Escherichia coli cobS Adenosylcobinamide-GDP ribazoletransferase

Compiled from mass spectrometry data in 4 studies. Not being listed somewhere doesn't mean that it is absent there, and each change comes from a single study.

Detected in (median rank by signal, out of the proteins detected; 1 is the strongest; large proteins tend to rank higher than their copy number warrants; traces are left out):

- cultured cells	#1300 of 2200 (2 studies, 1200 to 1500)

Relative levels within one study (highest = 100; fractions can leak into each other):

- fractions of cultured cells: membrane vesicles, gradient fraction 4 100, membrane vesicles, gradient fraction 3 78, membrane vesicles, gradient fraction 5 73, membrane vesicles, gradient fraction 2 53, down to membrane vesicles, gradient fraction 8 26

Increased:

- Escherichia coli K-12 MG1655 cells grown in Gutnick minimal medium and nitrogen-starved for 24 h; hfq deletion vs wild type: 1.4x (n=3)